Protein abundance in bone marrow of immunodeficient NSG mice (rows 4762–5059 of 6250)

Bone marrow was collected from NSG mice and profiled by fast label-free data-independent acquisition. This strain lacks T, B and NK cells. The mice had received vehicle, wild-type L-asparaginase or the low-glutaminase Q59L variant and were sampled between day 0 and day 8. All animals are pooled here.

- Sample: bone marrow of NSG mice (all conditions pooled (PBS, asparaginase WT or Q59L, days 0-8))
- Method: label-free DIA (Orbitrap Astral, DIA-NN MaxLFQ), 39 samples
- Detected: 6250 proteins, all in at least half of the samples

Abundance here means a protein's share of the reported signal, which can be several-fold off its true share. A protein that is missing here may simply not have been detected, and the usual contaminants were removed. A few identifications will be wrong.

| Gene | Protein | Amount (ppm) | Found in |
| --- | --- | --- | --- |
| Galnt4 | Polypeptide N-acetylgalactosaminyltransferase 4 | 19 | 36/39 |
| Morc2a | ATPase MORC2A | 19 | 34/39 |
| Coq7 | NADPH-dependent 3-demethoxyubiquinone 3-hydroxylase, mitochondrial | 19 | 34/39 |
| Ank3 | Ankyrin-3 | 19 | 35/39 |
| Zfyve1 | Zinc finger FYVE domain-containing protein 1 | 19 | 39/39 |
| Lyrm4 | LYR motif-containing protein 4 | 19 | 38/39 |
| Mtmr14 | Phosphatidylinositol-3,5-bisphosphate 3-phosphatase MTMR14 | 19 | 39/39 |
| Nup35 | Nucleoporin NUP35 | 19 | 36/39 |
| Nfkbib | NF-kappa-B inhibitor beta | 19 | 38/39 |
| Fuca2 | Plasma alpha-L-fucosidase | 19 | 39/39 |
| Ndc1 | Nucleoporin NDC1 | 19 | 39/39 |
| Ces1 | Liver carboxylesterase 1 | 19 | 21/39 |
| Acbd5 | Acyl-CoA-binding domain-containing protein 5 | 19 | 32/39 |
| Rexo4 | RNA exonuclease 4 | 19 | 38/39 |
| Armcx3 | Armadillo repeat-containing X-linked protein 3 | 19 | 35/39 |
| Pogz | Pogo transposable element with ZNF domain | 19 | 39/39 |
| Tex264 | Testis-expressed protein 264 homolog | 19 | 34/39 |
| Cxxc1 | CXXC-type zinc finger protein 1 | 19 | 33/39 |
| Ifi207 | Interferon activated gene 207 | 19 | 34/39 |
| Use1 | Vesicle transport protein USE1 | 19 | 34/39 |
| Hlcs | Biotin--protein ligase | 19 | 31/39 |
| Cmss1 | Protein CMSS1 | 19 | 37/39 |
| Znf592 | Zinc finger protein 592 | 18 | 37/39 |
| Sap18 | Histone deacetylase complex subunit SAP18 | 18 | 39/39 |
| Iqgap3 | IQ motif containing GTPase activating protein 3 | 18 | 39/39 |
| Ddx56 | Probable ATP-dependent RNA helicase DDX56 | 18 | 39/39 |
| Trmt1l | tRNA (guanine(27)-N(2))-dimethyltransferase | 18 | 37/39 |
| Wac | WW domain-containing adapter protein with coiled-coil | 18 | 35/39 |
| Pan3 | PAN2-PAN3 deadenylation complex subunit Pan3 | 18 | 35/39 |
| Mrps21 | Small ribosomal subunit protein bS21m | 18 | 35/39 |
| Ankrd28 | Serine/threonine-protein phosphatase 6 regulatory ankyrin repeat subunit A | 18 | 37/39 |
| Coq8b | Atypical kinase COQ8B, mitochondrial | 18 | 37/39 |
| Usp32 | Ubiquitin carboxyl-terminal hydrolase 32 | 18 | 38/39 |
| Slc8a1 | Sodium/calcium exchanger 1 | 18 | 21/39 |
| Dgat1 | Diacylglycerol O-acyltransferase 1 | 18 | 31/39 |
| Svip | Small VCP/p97-interacting protein | 18 | 38/39 |
| Comp | Cartilage oligomeric matrix protein | 18 | 34/39 |
| Tgoln2 | Trans-Golgi network integral membrane protein 2 | 18 | 30/39 |
| Nufip2 | FMR1-interacting protein NUFIP2 | 18 | 34/39 |
| Colec12 | Collectin-12 | 18 | 37/39 |
| Med23 | Mediator of RNA polymerase II transcription subunit 23 | 18 | 39/39 |
| Jup | Junction plakoglobin | 18 | 37/39 |
| Vps53 | Vacuolar protein sorting-associated protein 53 homolog | 18 | 39/39 |
| Clec7a | C-type lectin domain family 7 member A | 18 | 37/39 |
| Atpaf2 | ATP synthase mitochondrial F1 complex assembly factor 2 | 18 | 39/39 |
| Ttc9c | Tetratricopeptide repeat protein 9C | 18 | 34/39 |
| Gamt | Guanidinoacetate N-methyltransferase | 18 | 30/39 |
| Ap4s1 | AP-4 complex subunit sigma-1 | 18 | 39/39 |
| Med20 | Mediator of RNA polymerase II transcription subunit 20 | 18 | 37/39 |
| Cnot8 | CCR4-NOT transcription complex subunit 8 | 18 | 38/39 |
| Paxbp1 | PAX3- and PAX7-binding protein 1 | 18 | 36/39 |
| Otud7b | OTU domain-containing protein 7B | 18 | 39/39 |
| Ubac2 | Ubiquitin-associated domain-containing protein 2 | 18 | 31/39 |
| Trmt112 | Multifunctional methyltransferase subunit TRM112-like protein | 18 | 31/39 |
| Pclo | Protein piccolo | 18 | 20/39 |
| Decr2 | Peroxisomal 2,4-dienoyl-CoA reductase [(3E)-enoyl-CoA-producing] | 18 | 31/39 |
| Pias4 | E3 SUMO-protein ligase PIAS4 | 18 | 35/39 |
| Fam91a1 | Protein FAM91A1 | 18 | 37/39 |
| Prc1 | Protein regulator of cytokinesis 1 | 18 | 35/39 |
| Ttc13 | Tetratricopeptide repeat domain 13 | 18 | 35/39 |
| Pi4kb | Phosphatidylinositol 4-kinase beta | 18 | 34/39 |
| Stard7 | StAR-related lipid transfer protein 7, mitochondrial | 18 | 31/39 |
| Dvl3 | Segment polarity protein dishevelled homolog DVL-3 | 18 | 30/39 |
| Haus7 | HAUS augmin-like complex subunit 7 | 18 | 36/39 |
| Braf | Serine/threonine-protein kinase B-raf | 18 | 33/39 |
| Sting1 | Stimulator of interferon genes protein | 18 | 36/39 |
| Paqr9 | Membrane progesterone receptor epsilon | 18 | 28/39 |
| Casp9 | Caspase-9 | 18 | 36/39 |
| S100b | Protein S100-B | 18 | 38/39 |
| Cnpy3 | Protein canopy homolog 3 | 18 | 34/39 |
| Dnaaf5 | Dynein axonemal assembly factor 5 | 18 | 39/39 |
| Parp3 | Protein mono-ADP-ribosyltransferase PARP3 | 18 | 38/39 |
| Dennd4a | DENN domain containing 4A | 18 | 39/39 |
| Tyk2 | Non-receptor tyrosine-protein kinase TYK2 | 18 | 34/39 |
| Nosip | Nitric oxide synthase-interacting protein | 18 | 37/39 |
| Gna12 | Guanine nucleotide-binding protein subunit alpha-12 | 18 | 37/39 |
| Gpatch8 | G patch domain-containing protein 8 | 18 | 35/39 |
| Il18 | Interleukin-18 | 18 | 33/39 |
| Gfer | FAD-linked sulfhydryl oxidase ALR | 18 | 36/39 |
| Ralb | Ras-related protein Ral-B | 18 | 39/39 |
| Atp6v0a2 | V-type proton ATPase 116 kDa subunit a 2 | 18 | 38/39 |
| Emc3 | ER membrane protein complex subunit 3 | 18 | 37/39 |
| Sdf4 | 45 kDa calcium-binding protein | 18 | 36/39 |
| Hps6 | BLOC-2 complex member HPS6 | 18 | 38/39 |
| Pxk | PX domain-containing protein kinase-like protein | 18 | 38/39 |
| Ptpn9 | Tyrosine-protein phosphatase non-receptor type 9 | 18 | 39/39 |
| Trim47 | E3 ubiquitin-protein ligase TRIM47 | 18 | 35/39 |
| Snx13 | Sorting nexin-13 | 18 | 35/39 |
| Ndel1 | Nuclear distribution protein nudE-like 1 | 18 | 33/39 |
| Itprip | Inositol 1,4,5-trisphosphate receptor-interacting protein | 18 | 38/39 |
| Postn | Periostin | 18 | 31/39 |
| Pnpla7 | Patatin-like phospholipase domain-containing protein 7 | 18 | 37/39 |
| Eya3 | Protein phosphatase EYA3 | 18 | 36/39 |
| Nherf2 | Na(+)/H(+) exchange regulatory cofactor NHE-RF2 | 18 | 35/39 |
| L1cam | Neural cell adhesion molecule L1 | 18 | 35/39 |
| Cnpy4 | Protein canopy homolog 4 | 18 | 29/39 |
| Tbc1d8b | TBC1 domain family member 8B | 18 | 39/39 |
| Ccdc86 | Coiled-coil domain-containing protein 86 | 18 | 34/39 |
| Ppp3r1 | Calcineurin subunit B type 1 | 18 | 22/39 |
| Slc12a9 | Solute carrier family 12 member 9 | 18 | 38/39 |
| Kif3a | Kinesin-like protein KIF3A | 18 | 39/39 |
| Ssbp2 | Single-stranded DNA-binding protein 2 | 18 | 30/39 |
| Wdtc1 | WD and tetratricopeptide repeats protein 1 | 18 | 32/39 |
| Pik3c2a | Phosphatidylinositol 4-phosphate 3-kinase C2 domain-containing subunit alpha | 18 | 38/39 |
| Sgcd | Delta-sarcoglycan | 18 | 31/39 |
| Ak4 | Adenylate kinase 4, mitochondrial | 18 | 23/39 |
| Hpgd | 15-hydroxyprostaglandin dehydrogenase [NAD(+)] | 18 | 30/39 |
| Atg2a | Autophagy-related protein 2 homolog A | 18 | 38/39 |
| Obscn | Obscurin | 18 | 29/39 |
| Ipo8 | Importin-8 | 18 | 39/39 |
| Mup2 | Major urinary protein 2 | 18 | 20/39 |
| Stk11 | Serine/threonine-protein kinase STK11 | 18 | 33/39 |
| Fbxo38 | F-box only protein 38 | 18 | 38/39 |
| Supt20h | Transcription factor SPT20 homolog | 18 | 22/39 |
| Piezo1 | Piezo-type mechanosensitive ion channel component 1 | 18 | 39/39 |
| Rrp9 | U3 small nucleolar RNA-interacting protein 2 | 18 | 22/39 |
| Aldh1l2 | Mitochondrial 10-formyltetrahydrofolate dehydrogenase | 18 | 25/39 |
| Atp1b2 | Sodium/potassium-transporting ATPase subunit beta-2 | 18 | 32/39 |
| Jsrp1 | Junctional sarcoplasmic reticulum protein 1 | 18 | 26/39 |
| Fmod | Fibromodulin | 18 | 32/39 |
| Mertk | Tyrosine-protein kinase Mer | 18 | 39/39 |
| B3glct | Beta-1,3-glucosyltransferase | 18 | 37/39 |
| Pdcd11 | Protein RRP5 homolog | 18 | 37/39 |
| Med4 | Mediator of RNA polymerase II transcription subunit 4 | 18 | 37/39 |
| Slc35e1 | Solute carrier family 35 member E1 | 18 | 35/39 |
| Ddah1 | N(G),N(G)-dimethylarginine dimethylaminohydrolase 1 | 18 | 28/39 |
| Vps26c | Vacuolar protein sorting-associated protein 26C | 18 | 29/39 |
| Myct1 | Myc target protein 1 | 18 | 35/39 |
| Naalad2 | N-acetylated-alpha-linked acidic dipeptidase 2 | 18 | 39/39 |
| Nedd1 | Protein NEDD1 | 18 | 36/39 |
| Dhx57 | Putative ATP-dependent RNA helicase DHX57 | 18 | 35/39 |
| Wdr13 | WD repeat-containing protein 13 | 18 | 26/39 |
| Lsm14a | Protein LSM14 homolog A | 18 | 29/39 |
| Ints2 | Integrator complex subunit 2 | 18 | 39/39 |
| Pip5k1a | Phosphatidylinositol 4-phosphate 5-kinase type-1 alpha | 17 | 39/39 |
| R3hdm1 | R3H domain containing 1 | 17 | 28/39 |
| Smyd1 | Histone-lysine N-methyltransferase Smyd1 | 17 | 26/39 |
| Ppil4 | Peptidyl-prolyl cis-trans isomerase-like 4 | 17 | 39/39 |
| Nsmce3 | Non-structural maintenance of chromosomes element 3 homolog | 17 | 33/39 |
| Lat | Linker for activation of T-cells family member 1 | 17 | 29/39 |
| Angpt1 | Angiopoietin-1 | 17 | 38/39 |
| Kit | Mast/stem cell growth factor receptor Kit | 17 | 39/39 |
| Sde2 | Splicing regulator SDE2 | 17 | 25/39 |
| Arhgap35 | Rho GTPase-activating protein 35 | 17 | 24/39 |
| Plxdc2 | Plexin domain-containing protein 2 | 17 | 23/39 |
| Kif1b | Kinesin-like protein KIF1B | 17 | 36/39 |
| Rc3h1 | Roquin-1 | 17 | 34/39 |
| Erg | Transcriptional regulator ERG | 17 | 38/39 |
| Fbxo9 | F-box only protein 9 | 17 | 39/39 |
| Csnk1g3 | Casein kinase I isoform gamma-3 | 17 | 36/39 |
| Dgcr8 | Microprocessor complex subunit DGCR8 | 17 | 25/39 |
| Adam17 | Disintegrin and metalloproteinase domain-containing protein 17 | 17 | 39/39 |
| Smarcd1 | SWI/SNF-related matrix-associated actin-dependent regulator of chromatin subfamily D member 1 | 17 | 39/39 |
| Cd180 | CD180 antigen | 17 | 31/39 |
| Gja1 | Gap junction alpha-1 protein | 17 | 33/39 |
| Aptx | Aprataxin | 17 | 26/39 |
| Trafd1 | TRAF-type zinc finger domain-containing protein 1 | 17 | 34/39 |
| Tanc1 | Protein TANC1 | 17 | 31/39 |
| Pikfyve | 1-phosphatidylinositol 3-phosphate 5-kinase | 17 | 39/39 |
| Arfgap3 | ADP-ribosylation factor GTPase-activating protein 3 | 17 | 36/39 |
| Rab10 | Ras-related protein Rab-10 | 17 | 39/39 |
| Synpo2 | Synaptopodin-2 | 17 | 26/39 |
| Ankrd10 | Ankyrin repeat domain-containing protein 10 | 17 | 37/39 |
| Ccnt1 | Cyclin-T1 | 17 | 39/39 |
| Smad1 | Mothers against decapentaplegic homolog 1 | 17 | 37/39 |
| Diaph3 | Protein diaphanous homolog 3 | 17 | 39/39 |
| Nudt7 | Peroxisomal coenzyme A diphosphatase NUDT7 | 17 | 38/39 |
| Mau2 | MAU2 chromatid cohesion factor homolog | 17 | 38/39 |
| Rprd2 | Regulation of nuclear pre-mRNA domain-containing protein 2 | 17 | 37/39 |
| Mib1 | E3 ubiquitin-protein ligase MIB1 | 17 | 35/39 |
| Ints14 | Integrator complex subunit 14 | 17 | 38/39 |
| Kbtbd4 | Kelch repeat and BTB domain-containing protein 4 | 17 | 33/39 |
| Afmid | Kynurenine formamidase | 17 | 38/39 |
| Erg28 | Ergosterol biosynthetic protein 28 homolog | 17 | 39/39 |
| Nudt12 | NAD-capped RNA hydrolase NUDT12 | 17 | 31/39 |
| Trpc6 | Short transient receptor potential channel 6 | 17 | 38/39 |
| Chp1 | Calcineurin B homologous protein 1 | 17 | 30/39 |
| Mrpl16 | Large ribosomal subunit protein uL16m | 17 | 28/39 |
| Mical3 | [F-actin]-monooxygenase MICAL3 | 17 | 39/39 |
| Hypk | Huntingtin-interacting protein K | 17 | 32/39 |
| Urb2 | URB2 ribosome biogenesis 2 homolog (S. cerevisiae) | 17 | 38/39 |
| Hccs | Holocytochrome c-type synthase | 17 | 32/39 |
| Tmem38a | Trimeric intracellular cation channel type A | 17 | 28/39 |
| Pex14 | Peroxisomal membrane protein PEX14 | 17 | 39/39 |
| Pdk2 | [Pyruvate dehydrogenase (acetyl-transferring)] kinase isozyme 2, mitochondrial | 17 | 33/39 |
| Med12 | Mediator of RNA polymerase II transcription subunit 12 | 17 | 39/39 |
| Ncbp3 | Nuclear cap-binding protein subunit 3 | 17 | 37/39 |
| Cyld | Ubiquitin carboxyl-terminal hydrolase CYLD | 17 | 34/39 |
| Abcg3 | ATP-binding cassette sub-family G member 3 | 17 | 37/39 |
| Mpl | Thrombopoietin receptor | 17 | 23/39 |
| Rap1gap2 | Rap1 GTPase-activating protein 2 | 17 | 39/39 |
| Man2a2 | Alpha-mannosidase 2x | 17 | 35/39 |
| Kidins220 | Kinase D-interacting substrate of 220 kDa | 17 | 39/39 |
| Jmy | Junction-mediating and -regulatory protein | 17 | 35/39 |
| Ccnk | Cyclin-K | 17 | 38/39 |
| Rabl3 | Rab-like protein 3 | 17 | 27/39 |
| Atxn2 | Ataxin-2 | 17 | 39/39 |
| Hs2st1 | Heparan sulfate 2-O-sulfotransferase 1 | 17 | 37/39 |
| Cdkn2aipnl | CDKN2AIP N-terminal-like protein | 17 | 32/39 |
| Qpctl | Glutaminyl-peptide cyclotransferase-like protein | 17 | 31/39 |
| Rassf5 | Ras association domain-containing protein 5 | 17 | 34/39 |
| Pex6 | Peroxisomal ATPase PEX6 | 17 | 36/39 |
| Ano3 | Anoctamin-3 | 17 | 26/39 |
| Vav2 | Guanine nucleotide exchange factor VAV2 | 17 | 33/39 |
| Itpkb | Kinase | 17 | 38/39 |
| FRRS1 | Ferric-chelate reductase 1 | 17 | 34/39 |
| Clcn3 | H(+)/Cl(-) exchange transporter 3 | 17 | 34/39 |
| Ptcd2 | Pentatricopeptide repeat-containing protein 2, mitochondrial | 17 | 38/39 |
| Usp48 | Ubiquitin carboxyl-terminal hydrolase 48 | 17 | 39/39 |
| Znf598 | E3 ubiquitin-protein ligase ZNF598 | 17 | 37/39 |
| Ccdc43 | Coiled-coil domain-containing protein 43 | 17 | 36/39 |
| Qrich1 | Transcriptional regulator QRICH1 | 17 | 39/39 |
| Rgs19 | Regulator of G-protein signaling 19 | 17 | 32/39 |
| Nsmce4a | Non-structural maintenance of chromosomes element 4 | 17 | 35/39 |
| Retreg3 | Reticulophagy regulator 3 | 17 | 34/39 |
| Rint1 | RAD50-interacting protein 1 | 17 | 34/39 |
| Brap | BRCA1-associated protein | 17 | 36/39 |
| Vcan | Versican core protein | 17 | 34/39 |
| Ankrd27 | Ankyrin repeat domain-containing protein 27 | 17 | 39/39 |
| Mob3a | MOB kinase activator 3A | 17 | 37/39 |
| Map3k7 | Mitogen-activated protein kinase kinase kinase 7 | 17 | 38/39 |
| Hps3 | BLOC-2 complex member HPS3 | 17 | 37/39 |
| Tekt2 | Tektin-2 | 17 | 21/39 |
| Ncaph2 | Condensin-2 complex subunit H2 | 17 | 38/39 |
| Scaf1 | Splicing factor, arginine/serine-rich 19 | 17 | 37/39 |
| Mast3 | Microtubule-associated serine/threonine-protein kinase 3 | 17 | 33/39 |
| Accs | 1-aminocyclopropane-1-carboxylate synthase-like protein 1 | 17 | 36/39 |
| Nifk | MKI67 FHA domain-interacting nucleolar phosphoprotein | 17 | 30/39 |
| Rabggtb | Geranylgeranyl transferase type-2 subunit beta | 17 | 34/39 |
| Coq4 | Ubiquinone biosynthesis protein COQ4 homolog, mitochondrial | 17 | 25/39 |
| Pdxp | Chronophin | 17 | 27/39 |
| Cyp2d22 | Cytochrome P450 | 17 | 26/39 |
| Rpap1 | RNA polymerase II-associated protein 1 | 17 | 39/39 |
| Fcgbp | Mucin-2 | 17 | 25/39 |
| Slc9a1 | Sodium/hydrogen exchanger 1 | 17 | 36/39 |
| Bmx | Cytoplasmic tyrosine-protein kinase BMX | 17 | 37/39 |
| Urb1 | Nucleolar pre-ribosomal-associated protein 1 | 17 | 38/39 |
| Chst14 | Carbohydrate sulfotransferase 14 | 17 | 30/39 |
| Irag1 | Inositol 1,4,5-triphosphate receptor associated 1 | 17 | 33/39 |
| Znhit2 | Zinc finger HIT domain-containing protein 2 | 16 | 37/39 |
| Kdelr1 | ER lumen protein-retaining receptor 1 | 16 | 36/39 |
| Nrf1 | Nuclear respiratory factor 1 | 16 | 28/39 |
| Ankzf1 | tRNA endonuclease ANKZF1 | 16 | 35/39 |
| Jpt1 | Jupiter microtubule associated homolog 1 | 16 | 28/39 |
| Hace1 | E3 ubiquitin-protein ligase HACE1 | 16 | 37/39 |
| Slc37a2 | Glucose-6-phosphate exchanger SLC37A2 | 16 | 38/39 |
| Tlk1 | Serine/threonine-protein kinase tousled-like 1 | 16 | 39/39 |
| Mlst8 | Target of rapamycin complex subunit LST8 | 16 | 38/39 |
| Elmod2 | ELMO domain-containing protein 2 | 16 | 34/39 |
| Commd6 | COMM domain-containing protein 6 | 16 | 36/39 |
| Rpp38 | Ribonuclease P protein subunit p38 | 16 | 36/39 |
| Lamb2 | Laminin subunit beta-2 | 16 | 33/39 |
| Noc3l | Nucleolar complex protein 3 homolog | 16 | 33/39 |
| Daglb | Diacylglycerol lipase-beta | 16 | 28/39 |
| Mars2 | Methionine--tRNA ligase, mitochondrial | 16 | 39/39 |
| Cops8 | COP9 signalosome complex subunit 8 | 16 | 27/39 |
| Wdr62 | WD repeat-containing protein 62 | 16 | 32/39 |
| Xrcc4 | DNA repair protein XRCC4 | 16 | 33/39 |
| Cep55 | Centrosomal protein of 55 kDa | 16 | 35/39 |
| Slc2a4 | Solute carrier family 2, facilitated glucose transporter member 4 | 16 | 34/39 |
| Rftn1 | Raftlin | 16 | 35/39 |
| Ube3b | Ubiquitin-protein ligase E3B | 16 | 37/39 |
| Speg | Striated muscle-specific serine/threonine-protein kinase | 16 | 24/39 |
| Znf511 | Zinc finger protein 511 | 16 | 27/39 |
| Rassf4 | Ras association domain-containing protein 4 | 16 | 37/39 |
| Scamp1 | Secretory carrier-associated membrane protein 1 | 16 | 39/39 |
| Dctn6 | Dynactin subunit 6 | 16 | 37/39 |
| Plxnd1 | Plexin-D1 | 16 | 38/39 |
| Ppan | Suppressor of SWI4 1 homolog | 16 | 38/39 |
| Med30 | Mediator of RNA polymerase II transcription subunit 30 | 16 | 39/39 |
| Dvl2 | Segment polarity protein dishevelled homolog DVL-2 | 16 | 33/39 |
| Gm12250 | Interferon-gamma-inducible GTPase 10 | 16 | 34/39 |
| Exoc3l4 | Exocyst complex component 3-like protein 4 | 16 | 38/39 |
| Fbxo42 | F-box only protein 42 | 16 | 39/39 |
| Ctdspl | CTD small phosphatase-like protein | 16 | 33/39 |
| Utp25 | U3 small nucleolar RNA-associated protein 25 homolog | 16 | 39/39 |
| Ndufaf7 | Protein arginine methyltransferase NDUFAF7, mitochondrial | 16 | 37/39 |
| Selenos | Selenoprotein S | 16 | 38/39 |
| Card19 | Caspase recruitment domain-containing protein 19 | 16 | 37/39 |
| Pcmtd2 | Protein-L-isoaspartate O-methyltransferase domain-containing protein 2 | 16 | 26/39 |
| Uprt | Uracil phosphoribosyltransferase homolog | 16 | 39/39 |
| Tbc1d8 | TBC1 domain family member 8 | 16 | 38/39 |
| Ferry3 | FERRY endosomal RAB5 effector complex subunit 3 | 16 | 39/39 |
| Rsbn1 | Lysine-specific demethylase 9 | 16 | 32/39 |
| Cuedc2 | CUE domain-containing protein 2 | 16 | 37/39 |
| Bpnt2 | Golgi-resident adenosine 3',5'-bisphosphate 3'-phosphatase | 16 | 37/39 |
| Ell | RNA polymerase II elongation factor ELL | 16 | 38/39 |
| Suds3 | Sin3 histone deacetylase corepressor complex component SDS3 | 16 | 29/39 |
| Vamp2 | Vesicle-associated membrane protein 2 | 16 | 26/39 |
| Spg7 | Mitochondrial inner membrane m-AAA protease component paraplegin | 16 | 37/39 |
| Csgalnact2 | Chondroitin sulfate N-acetylgalactosaminyltransferase 2 | 16 | 36/39 |
| Mrpl41 | Large ribosomal subunit protein mL41 | 16 | 35/39 |
| Maip1 | m-AAA protease-interacting protein 1, mitochondrial | 16 | 20/39 |
| Sf3b5 | Splicing factor 3B subunit 5 | 16 | 35/39 |
| Crybb1 | Beta-crystallin B1 | 16 | 24/39 |
| Ccdc134 | Coiled-coil domain-containing protein 134 | 16 | 24/39 |
| Utp3 | Something about silencing protein 10 | 16 | 32/39 |
| Dclk1 | Serine/threonine-protein kinase DCLK1 | 16 | 39/39 |